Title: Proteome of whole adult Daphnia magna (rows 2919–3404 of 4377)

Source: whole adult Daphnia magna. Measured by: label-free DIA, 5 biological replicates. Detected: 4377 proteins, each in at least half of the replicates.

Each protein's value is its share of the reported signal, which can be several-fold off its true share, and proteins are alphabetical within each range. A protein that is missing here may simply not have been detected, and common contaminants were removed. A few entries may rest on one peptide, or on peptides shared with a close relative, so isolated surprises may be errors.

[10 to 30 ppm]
Gene	Protein name
APZ42_000083	Replication factor C subunit 4
APZ42_000921	Nuclear pore complex protein Nup155
APZ42_001511	Notchless protein 1
APZ42_001548	V-type proton ATPase subunit a
APZ42_001738	Titin
APZ42_001837	Serine/threonine-protein phosphatase 6 regulatory subunit 3
APZ42_001983	EGF-like domain-containing protein
APZ42_002101	Chitobiosyldiphosphodolichol beta-mannosyltransferase
APZ42_002130	39S ribosomal protein L9
APZ42_003656	Putative Survival motor neuron protein
APZ42_003958	Evolutionarily conserved signaling intermediate in Toll pathway, mitochondrial
APZ42_004018	FAS1 domain-containing protein
APZ42_004595	H15 domain-containing protein
APZ42_004757	Multiple inositol polyphosphate phosphatase 1
APZ42_005828	Uncharacterized protein
APZ42_006705	Putative Coiled-coil and C2 domain-containing protein 1
APZ42_007356	Uncharacterized protein
APZ42_008585	ABC transporter, subfamily ABCB/MDR
APZ42_008878	Uncharacterized protein
APZ42_009357	GH18 domain-containing protein
APZ42_009811	Uncharacterized protein
APZ42_009881	Uncharacterized protein
APZ42_010865	Insulin growth factor 2 mRNA-binding 2-like protein
APZ42_010866	E3 ubiquitin-protein ligase
APZ42_010892	Putative Spectrin beta chain
APZ42_010947	5'-AMP-activated protein kinase subunit beta-1
APZ42_010977	Echinoderm microtubule-associated 4-like protein
APZ42_010990	Tolloid 2-like protein
APZ42_011191	Non-specific protein-tyrosine kinase
APZ42_011333	TEP1 protein
APZ42_011337	Tumor suppressor protein 101
APZ42_011379	Neither inactivation nor afterpotential protein C
APZ42_011416	Alpha-amylase
APZ42_011427	Acylglycerol kinase
APZ42_011461	Uncharacterized protein
APZ42_011482	N-acetyltransferase domain-containing protein
APZ42_011505	Regulator of nonsense transcripts
APZ42_011525	Sedoheptulokinase
APZ42_011645	1-phosphatidylinositol 4,5-bisphosphate phosphodiesterase
APZ42_011711	Purity of essence protein
APZ42_011716	Glycerophosphocholine phosphodiesterase GPCPD1
APZ42_011763	Stromal interaction molecule
APZ42_011764	Pre-mRNA-processing factor 31
APZ42_011802	Non-specific serine/threonine protein kinase
APZ42_011857	Putative Zye
APZ42_011923	Thyroglobulin type I repeats domain-containing protein
APZ42_011965	ABC transporter
APZ42_012016	Selenide
APZ42_012044	Coiled-coil domain-containing protein 12
APZ42_012047	Limbic system-associated membrane protein
APZ42_012087	Acetyl-CoA carboxylase
APZ42_012149	Alpha-L-fucosidase
APZ42_012164	Guanosine-3',5'-bis(Diphosphate) 3'-pyrophosphohydrolase MESH1
APZ42_012182	Chromatin-remodeling complex ATPase chain Iswi
APZ42_012185	Neprilysin 5
APZ42_012245	Peroxisomal membrane protein 11C
APZ42_012388	DNA replication licensing factor MCM2
APZ42_012397	VWFC domain-containing protein
APZ42_012438	Putative Beta-taxilin
APZ42_012440	Corticotropin-releasing factor-binding protein
APZ42_012478	Leucine-rich repeat-containing protein
APZ42_012481	3-oxo-5-alpha-steroid 4-dehydrogenase (NADP(+))
APZ42_012625	Putative 28S ribosomal protein S28, mitochondrial
APZ42_012674	Guided entry of tail-anchored proteins factor 1
APZ42_012703	Transcription initiation factor TFIID subunit 5
APZ42_012732	Putative Serine/threonine-protein kinase 24
APZ42_012798	Tropomodulin-1-like protein
APZ42_012803	M4-Proctolin
APZ42_012813	Putative Usher Syndrome type-1G protein
APZ42_012884	DappuITG peptide-like protein
APZ42_013039	Transposase
APZ42_013259	RNA helicase
APZ42_013265	FAS1 domain-containing protein
APZ42_013358	Spaetzle domain-containing protein
APZ42_013431	Aromatic-L-amino-acid decarboxylase
APZ42_013458	Alpha-amylase
APZ42_013491	Aminopeptidase N
APZ42_013634	tRNA (adenine(58)-N(1))-methyltransferase catalytic subunit TRMT61A
APZ42_013642	Uncharacterized protein
APZ42_013669	ADP-ribose pyrophosphatase, mitochondrial
APZ42_013670	Adenylate kinase isoenzyme 6 homolog
APZ42_013794	5'-3' exoribonuclease
APZ42_013795	Methionine synthase
APZ42_013877	Neuroblastoma-amplified sequence
APZ42_013899	Ran-specific GTPase-activating protein
APZ42_013947	Nucleolar GTP-binding protein 2
APZ42_014096	Cubilin
APZ42_014166	Epimerase family protein SDR39U1
APZ42_014172	Spermine oxidase
APZ42_014179	Putative RNA-binding protein MEX3D
APZ42_014240	NFU1 iron-sulfur cluster scaffold homolog, mitochondrial
APZ42_014251	Brain protein I3
APZ42_014463	Ubiquitin-fold modifier 1
APZ42_014546	Sulfotransferase family cytosolic 1B member
APZ42_014559	Histone deacetylase 6-like protein
APZ42_014562	26S proteasome non-ATPase regulatory subunit 9
APZ42_014595	Sodium/hydrogen exchanger
APZ42_014700	60S ribosomal protein L7a
APZ42_014758	Glycerol-3-phosphate transporter
APZ42_014771	WH2 domain-containing protein
APZ42_014821	Protein IWS1
APZ42_014832	HECT-type E3 ubiquitin transferase
APZ42_014844	Beta-hexosaminidase
APZ42_014853	Juvenile hormone-inducible protein
APZ42_014923	Uncharacterized protein
APZ42_014924	Glutathione S-transferase kappa
APZ42_014945	Amyloid beta A4 protein
APZ42_015013	Protein odr-4
APZ42_015043	N4-beta-N-acetylglucosaminyl-L-asparaginase
APZ42_015264	Nitric oxide synthase-interacting protein homolog
APZ42_015272	Trans-Golgi network integral membrane 2-like protein
APZ42_015303	Cleavage and polyadenylation specificity factor subunit 5
APZ42_015305	Nucleoporin at 44A
APZ42_015342	DNA helicase
APZ42_015381	Cation-transporting ATPase
APZ42_015382	Exocyst complex component 2
APZ42_015390	MKI67 FHA domain-interacting nucleolar phosphoprotein
APZ42_015423	MH2 domain-containing protein
APZ42_015426	Surfeit locus protein 6
APZ42_015465	Carboxypeptidase A5
APZ42_015499	Endoplasmic reticulum junction formation protein lunapark
APZ42_015550	Fatty acid hydroxylase domain-containing protein
APZ42_015554	Alcohol dehydrogenase (NADP(+))
APZ42_015555	Cerebral cavernous malformation 3
APZ42_015592	Muscle-specific protein
APZ42_015610	Dynein light chain Tctex-type
APZ42_015612	N-terminal kinase-like protein
APZ42_015613	Putative Kelch domain-containing protein 2
APZ42_015619	cwf21 domain-containing protein
APZ42_015688	C11.1
APZ42_015747	Uncharacterized protein
APZ42_015753	Mitochondrial atp synthase b chain
APZ42_015811	Cytochrome c oxidase assembly protein
APZ42_015822	Protein PET100, mitochondrial
APZ42_015828	Cis,cis-muconate transport protein
APZ42_015850	Platelet-derived growth factor C-like protein
APZ42_015937	Inactive serine protease scarface clip-domain domain-containing protein
APZ42_015997	Nudix hydrolase 8
APZ42_016051	Dipeptidase
APZ42_016095	Tyrosine-protein kinase
APZ42_016102	Putative Non-specific serine/threonine protein kinase
APZ42_016244	SECA_MOTOR_DEAD domain-containing protein
APZ42_016294	Acetyl-coenzyme A synthetase
APZ42_016300	eIF-2B GDP-GTP exchange factor subunit epsilon
APZ42_016416	Uncharacterized protein
APZ42_016494	UBX domain-containing protein
APZ42_016550	Lipase
APZ42_016654	Non-specific serine/threonine protein kinase
APZ42_016657	Pre-rRNA-processing protein TSR1
APZ42_016711	DNA excision repair ERCC-6-like protein
APZ42_016794	Influenza virus NS1A-binding protein
APZ42_016799	Mitochondrial Rho GTPase
APZ42_016907	A disintegrin and metalloproteinase with thrombospondin motifs 8
APZ42_016908	Tyrosine-protein phosphatase non-receptor type 9
APZ42_016910	RRM domain-containing protein
APZ42_016915	Tetratricopeptide repeat protein 37
APZ42_016916	Mitogen-activated protein kinase
APZ42_016917	Glyco_transf_20 domain-containing protein
APZ42_016928	Vesicle transport through interaction with t-SNAREsB
APZ42_016944	Renin receptor
APZ42_016991	Tudor domain-containing protein
APZ42_017130	Afadin
APZ42_017149	Uncharacterized protein
APZ42_017153	Ubiquitinyl hydrolase 1
APZ42_017197	DUF4789 domain-containing protein
APZ42_017261	Cullin-4B
APZ42_017275	Kinesin-like protein
APZ42_017319	TBC1 domain family member
APZ42_017320	Putative ATP-dependent RNA helicase spindle-E
APZ42_017347	Nicotinamide-nucleotide adenylyltransferase
APZ42_017402	Putative Trans-2-enoyl-CoA reductase, mitochondrial
APZ42_017450	eIF-2B GDP-GTP exchange factor subunit alpha
APZ42_017485	RAD50-interacting protein
APZ42_017493	1-acyl-sn-glycerol-3-phosphate acyltransferase
APZ42_017597	DNA-directed RNA polymerase subunit
APZ42_017601	Carboxypeptidase D
APZ42_017732	Cyclin dependent kinase 5
APZ42_017809	Uncharacterized protein
APZ42_017871	Solute carrier organic anion transporter family member
APZ42_017916	DnaJ subfamily C member 13
APZ42_017917	Epidermal growth factor receptor substrate 15 1-like protein
APZ42_017945	Uncharacterized protein
APZ42_017959	Putative Cys-loop ligand-gated ion channel subunit protein
APZ42_017974	Putative BAG family molecular chaperone regulator 2
APZ42_018048	Putative Pleckstrin domain-containing family J member 1
APZ42_018104	Nucleoporin NUP53
APZ42_018105	Aminoacylase-1
APZ42_018116	Anaphase-promoting complex subunit CDC26
APZ42_018146	Serine hydrolase
APZ42_018170	Putative E3 ubiquitin-protein ligase RNF115
APZ42_018240	Uncharacterized protein
APZ42_018428	Protein VAC14 homolog
APZ42_018475	X-ray repair cross-complementing protein 5
APZ42_018630	Spaetzle
APZ42_018674	Prenylcysteine oxidase
APZ42_018802	Geranylgeranyl transferase type-2 subunit alpha
APZ42_018809	Putative Peritrophic matrix protein
APZ42_018810	Splicing factor 3B subunit 5
APZ42_018840	NOC3-like protein
APZ42_018952	Division abnormally delayed protein
APZ42_018964	LIM zinc-binding domain-containing protein
APZ42_019009	Alpha-L-fucosidase
APZ42_019015	U3 small nucleolar RNA-associated protein
APZ42_019023	Epsilon-trimethyllysine 2-oxoglutarate dioxygenase
APZ42_019031	Poly glycohydrolase ARH3
APZ42_019064	Carboxypeptidase B-like protein
APZ42_019068	DnaJ subfamily A member 3, mitochondrial
APZ42_019070	Monocarboxylate transporter 14
APZ42_019291	HIV Tat-specific factor
APZ42_019394	6-phosphofructo-2-kinase
APZ42_019407	Putative Cytochrome P450 4d21
APZ42_019519	Endothelin-converting enzyme 1
APZ42_019643	N-terminal acetyltransferase B complex subunit MDM20 homolog
APZ42_019649	Methylenetetrahydrofolate reductase
APZ42_019696	Putative Juvenile hormone esterase binding protein
APZ42_019706	Putative Dystrophin
APZ42_019777	Isochorismatase domain-containing protein 2, mitochondrial
APZ42_019782	Carbonic anhydrase
APZ42_019854	Putative RNA-binding protein 19
APZ42_019876	Calcium uniporter protein
APZ42_019898	Dynein heavy chain
APZ42_020217	Nuclear cap-binding protein subunit 2
APZ42_020234	Hsp70-binding protein
APZ42_020255	Transportin-1
APZ42_020289	D-dopachrome decarboxylase
APZ42_020315	DnaJ homolog subfamily C member 10
APZ42_020345	Constitutive coactivator of PPAR-gamma protein 1
APZ42_020419	TSC22 domain family, member
APZ42_020505	RILP protein
APZ42_020548	Furin Protease 2
APZ42_020608	Phosphorylase kinase
APZ42_020642	Groucho-like protein
APZ42_020643	Contactin-6
APZ42_020663	Bumetanide-sensitive sodium--chloride cotransporter
APZ42_020816	UPF0585 protein
APZ42_020865	Protein-tyrosine-phosphatase
APZ42_020879	Splicing factor 3B subunit
APZ42_020930	5'-nucleotidase
APZ42_020997	Glyco_hydro_65m domain-containing protein
APZ42_021120	Putative cGMP-dependent protein kinase
APZ42_021133	Phospholipid-transporting ATPase
APZ42_021252	Thyroglobulin type-1 domain-containing protein
APZ42_021330	SECA_MOTOR_DEAD domain-containing protein
APZ42_021349	Paired amphipathic helix protein Sin3b
APZ42_021367	Miniature spindles-like protein
APZ42_021391	Aldo-keto reductase family 4 member C9
APZ42_021446	Sodium/nucleoside cotransporter
APZ42_021626	CUGBP ELAV family member 2
APZ42_021741	SWI/SNF complex subunit SMARCC1
APZ42_021747	NAD kinase 2, mitochondrial
APZ42_021811	Putative Tetratricopeptide repeat protein 9A
APZ42_021814	RRP15-like protein
APZ42_021847	Nuclear pore complex protein Nup54
APZ42_021870	Ileal sodium/bile acid cotransporter
APZ42_021935	Uncharacterized protein
APZ42_022100	Ankyrin repeat protein
APZ42_022147	HEAT repeat-containing protein
APZ42_022188	Protein-histidine N-methyltransferase
APZ42_022276	Carbonic anhydrase
APZ42_022280	RUN and TBC1 domain-containing protein 3
APZ42_022304	Uncharacterized protein
APZ42_022323	Myosin 10A
APZ42_022336	Nucleotide exchange factor SIL1
APZ42_022406	Putative Phosphatase 1 regulatory subunit 12B protein
APZ42_022464	DNA-directed RNA polymerases I, II, and III subunit RPABC3
APZ42_022616	DOMON domain-containing protein
APZ42_022757	39S ribosomal protein L59, mitochondrial
APZ42_022787	Acyl-CoA-binding domain-containing protein 5
APZ42_022908	15-oxoprostaglandin 13-reductase
APZ42_022930	Phosphatidylinositol 5-phosphate 4-kinase
APZ42_022986	Translation initiation factor eIF-2B subunit beta
APZ42_023036	Transporter
APZ42_023070	Putative Irregular chiasm c-roughest protein
APZ42_023088	Uncharacterized protein
APZ42_023174	Uncharacterized protein
APZ42_023234	Cysteine dioxygenase
APZ42_023350	MON2 protein
APZ42_023418	Putative FAD synthase
APZ42_023447	Non-specific serine/threonine protein kinase
APZ42_023449	Testis-expressed sequence 264 protein
APZ42_023450	Cat eye syndrome critical region protein
APZ42_023452	Store-operated calcium entry-associated regulatory factor
APZ42_023453	MACPF domain-containing protein
APZ42_023485	Nuclear factor NF-kappa-B p105 subunit
APZ42_023507	3-hydroxy-3-methylglutaryl coenzyme A synthase
APZ42_023511	Protein FAM177A1
APZ42_023532	Elongator complex protein
APZ42_023581	FAS-associated factor
APZ42_023704	Dolichyl-phosphate-mannose--protein mannosyltransferase
APZ42_023755	1-acyl-sn-glycerol-3-phosphate acyltransferase epsilon
APZ42_023766	Elongation factor Tu, mitochondrial
APZ42_023904	MMS19 nucleotide excision repair protein
APZ42_023905	Patj
APZ42_023960	Alanyl-tRNA editing protein Aarsd1
APZ42_024114	C-type lectin domain family 9 member A
APZ42_024276	PPPDE domain-containing protein
APZ42_024311	C1q domain-containing protein
APZ42_024486	Putative Inactivation-no-after-potential D protein
APZ42_024506	WD repeat and FYVE domain-containing protein
APZ42_024578	Acyl-CoA synthetase family member
APZ42_024624	Sodium/potassium-transporting ATPase subunit alpha
APZ42_024651	Putative Tyrosine-protein phosphatase non-receptor type 1
APZ42_024867	Large neutral amino acids transporter small subunit 2
APZ42_024908	AP-3 complex subunit delta
APZ42_024917	Integrator complex subunit 7
APZ42_025180	Putative Bifocal
APZ42_025203	Lysine methyltransferase METTL21D
APZ42_025209	DNA helicase
APZ42_025289	Complex I-MNLL
APZ42_025306	Fe_hyd_lg_C domain-containing protein
APZ42_025396	Uncharacterized protein
APZ42_025680	Exosome complex exonuclease RRP44
APZ42_025688	GPN-loop GTPase 2
APZ42_025705	Putative Fibrillin-1
APZ42_025862	Neurexin IV
APZ42_025989	Uncharacterized protein
APZ42_025990	Tetraspanin
APZ42_025991	PAT1 1 protein
APZ42_026115	Putative Carboxypeptidase B
APZ42_026161	Pre-mRNA-splicing factor SLU7
APZ42_026180	Nucleoporin 37kD
APZ42_026192	Nuclear protein localization protein 4
APZ42_026288	Mannose-1-phosphate guanyltransferase beta
APZ42_026329	DnaJ subfamily C member 1
APZ42_026379	Putative Chorion peroxidase
APZ42_026385	ALG-2 interacting protein X
APZ42_026455	Putative F13E9.13 protein
APZ42_026508	Survival of motor neuron-related-splicing factor 30
APZ42_026528	Ceramide synthase 2
APZ42_026548	Phosphoglycolate phosphatase
APZ42_026575	28S ribosomal protein S6, mitochondrial
APZ42_026622	85/88 kDa calcium-independent phospholipase A2
APZ42_026629	Cardinal
APZ42_026672	Probable tRNA N6-adenosine threonylcarbamoyltransferase
APZ42_026673	Putative SRSF protein kinase 3
APZ42_026702	Membrane glycoprotein lig-1
APZ42_026823	Protein FAM185A
APZ42_026851	PKC-potentiated PP1 inhibitory protein
APZ42_026857	Kelch domain-containing protein 4
APZ42_026973	WD repeat-containing protein 75
APZ42_027035	Proteasome-associated protein ECM29
APZ42_027043	Deoxyribonuclease i
APZ42_027137	Beta-arrestin-1
APZ42_027187	Tripartite motif-containing protein 2
APZ42_027203	Tubulin polymerization-promoting family protein member 3
APZ42_027207	Rab protein
APZ42_027248	Helicase SKI2W
APZ42_027253	Neural/ectodermal development factor IMP-L2
APZ42_027275	Ribosomal protein
APZ42_027292	Bestrophin homolog
APZ42_027299	Tudor domain-containing protein 3
APZ42_027333	Nuclear pore complex protein Nup205
APZ42_027374	V-type proton ATPase subunit
APZ42_027423	DNA helicase
APZ42_027424	Alkylglycerol monooxygenase
APZ42_027442	UPF0047 protein C4A8.02c
APZ42_027478	Leucine zipper and CTNNBIP1 domain-containing protein
APZ42_027483	Putative Tensin
APZ42_027638	Stretchin-Mlck
APZ42_027666	Putative Stretchin-Mlck
APZ42_027674	Transcription elongation factor S-II
APZ42_027740	Mitotic checkpoint control protein
APZ42_027862	O-phosphoseryl-tRNA(Sec) selenium transferase
APZ42_028026	Williams-Beuren syndrome chromosomal region 27 protein
APZ42_028083	Cytochrome P450 4d8
APZ42_028116	RNA helicase
APZ42_028161	Rab GTPase-activating protein
APZ42_028207	3-hydroxypropionyl-Coenzyme A dehydratase
APZ42_028255	DNA-directed RNA polymerases I
APZ42_028299	Phosphatidylinositol-glycan biosynthesis class W protein
APZ42_028338	Putative Survival motor neuron protein
APZ42_028347	Inosine phosphorylase
APZ42_028352	Aminopeptidase
APZ42_028355	Mini-chromosome maintenance complex-binding protein
APZ42_028383	Small nuclear ribonucleoprotein-associated protein
APZ42_028528	Uncharacterized protein
APZ42_028561	Putative Histone deacetylase HDAC6 protein
APZ42_028590	Uncharacterized protein
APZ42_028638	U6 snRNA-associated Sm-like protein LSm2
APZ42_028680	Ribonuclease Z
APZ42_028799	Decaprenyl-diphosphate synthase subunit 2
APZ42_028863	Cellular retinoic acid-binding protein 2
APZ42_028960	Cyclin-G-associated kinase
APZ42_028982	Putative CCCTC-binding factor protein
APZ42_029021	Importin subunit alpha
APZ42_029033	Stromal antigen, copy A-like protein
APZ42_029148	Ferritin
APZ42_029237	Aminoacyl-tRNA hydrolase
APZ42_029279	Autophagy-related 8a
APZ42_029342	VASt domain-containing protein
APZ42_029383	Cuticular protein 49Ag
APZ42_029461	Protein SHQ1 homolog
APZ42_029497	Putative N-acetyllactosaminide beta-1,3-N-acetylglucosaminyltransferase 2
APZ42_029598	Retinol dehydrogenase 14
APZ42_029855	U4/U6 small nuclear ribonucleoprotein Prp4
APZ42_029891	Serine hydrolase
APZ42_029896	Protein unc-13 D
APZ42_030218	Reverse transcriptase domain-containing protein
APZ42_030253	Beta-1-syntrophin
APZ42_030269	HIG1 domain family member 1A, mitochondrial
APZ42_030373	Ferroxidase
APZ42_030378	Uncharacterized protein
APZ42_030391	Integrase catalytic domain-containing protein
APZ42_030476	Putative PRRC1 protein
APZ42_030518	Angiopoietin-related protein 3
APZ42_030584	Ensconsin
APZ42_030909	Uncharacterized protein
APZ42_030951	Gamma-cystathionase
APZ42_031401	Uncharacterized protein
APZ42_031535	PITH domain-containing protein 1
APZ42_031710	Homocysteine S-methyltransferase ybgG
APZ42_031747	RIBOSOMAL_L9 domain-containing protein
APZ42_031765	Putative Fasciclin-1
APZ42_031770	Gem-associated protein
APZ42_031772	Glutamine-dependent NAD(+) synthetase
APZ42_031947	ABC protein, subfamily ABCG
APZ42_032074	Aspartyl beta-hydroxylase variant
APZ42_032122	Uncharacterized protein
APZ42_032138	E3 ISG15--protein ligase HERC5
APZ42_032152	Protein eiger-like protein
APZ42_032159	PBPe domain-containing protein
APZ42_032318	Cuticular protein
APZ42_032409	EF-hand domain-containing family member A2
APZ42_032508	G-protein-coupled receptor Mth2
APZ42_032531	Fructose-2,6-bisphosphatase TIGAR
APZ42_032544	C2 domain-containing protein
APZ42_032603	Kinesin-like protein
APZ42_032636	Seipin
APZ42_032654	Uncharacterized protein
APZ42_032687	Phosphorylase b kinase regulatory subunit
APZ42_032743	Exocyst complex component 1
APZ42_032775	Methylosome protein 50
APZ42_032778	Uncharacterized protein
APZ42_032875	Venom allergen
APZ42_033015	Vacuolar protein sorting-associated protein 51 homolog
APZ42_033254	Superoxide dismutase copper/zinc binding domain-containing protein
APZ42_033289	Glia maturation factor
APZ42_033653	THO complex subunit 2
APZ42_033734	Phosphodiesterase
APZ42_033879	Putative Calcium-activated chloride channel regulator 1/sw
APZ42_033983	Alcohol dehydrogenase A
APZ42_034094	Tryptophanyl-tRNA synthetase
APZ42_034123	Acyl-coenzyme A oxidase
APZ42_034133	Pre-mRNA-splicing factor ATP-dependent RNA Helicase DHX15
APZ42_034307	ATP-binding cassette sub-family G member 4
APZ42_034343	Poly(ADP-ribose) glycohydrolase
APZ42_034347	Ras-related protein Rap-2C
APZ42_034380	F-box/WD repeat-containing protein TBL1XR1
APZ42_034382	General transcription factor TFIIB
APZ42_034395	Actin-related protein 10
APZ42_034396	CCA tRNA nucleotidyltransferase 1, mitochondrial
APZ42_034482	Iron-sulfur cluster assembly enzyme ISCU
APZ42_034524	Uncharacterized protein
Ciao1	Probable cytosolic iron-sulfur protein assembly protein Ciao1
EOG090X01A3	EOG090X01A3
EOG090X027A	EOG090X027A
EOG090X02QS	EOG090X02QS
EOG090X03QA	Vacuolar protein sorting-associated protein 45
EOG090X058P	Bystin
EOG090X05E6	Pescadillo homolog
EOG090X06A5	PCI domain-containing protein 2 homolog
EOG090X06Q3	EOG090X06Q3
EOG090X085T	EOG090X085T
EOG090X08JG	Queuine tRNA-ribosyltransferase accessory subunit 2
EOG090X08P9	Dihydroorotate dehydrogenase (quinone), mitochondrial
EOG090X08T4	COP9 signalosome complex subunit 6
EOG090X091L	EOG090X091L
EOG090X09D3	EOG090X09D3
EOG090X09DD	Ribosomal RNA-processing protein 4
EOG090X09DZ	U3 small nucleolar ribonucleoprotein protein MPP10
EOG090X09UC	EOG090X09UC
EOG090X0AJZ	E3 ubiquitin-protein ligase CHIP
EOG090X0AR4	tRNA(His) guanylyltransferase
EOG090X0C5N	Splicing factor 3A subunit 2
EOG090X0COM	39S ribosomal protein L2, mitochondrial
EOG090X0CWA	Ribosomal RNA-processing protein 42
EOG090X0FS9	39S ribosomal protein L43, mitochondrial
EOG090X0GAD	Protein BUD31 homolog
EOG090X0HAI	EOG090X0HAI
EOG090X0HU3	18 kDa Sin3-associated polypeptide
EOG090X0IGM	39S ribosomal protein L32, mitochondrial
EOG090X0KAD	28S ribosomal protein S16
EOG090X0KPP	Eukaryotic translation initiation factor 1A domain-containing protein
EOG090X0MSH	Mitochondrial import inner membrane translocase subunit
EOG090X0N9E	DDRGK domain-containing protein 1
EOG090X0OUK	Ubiquitin-like protein 5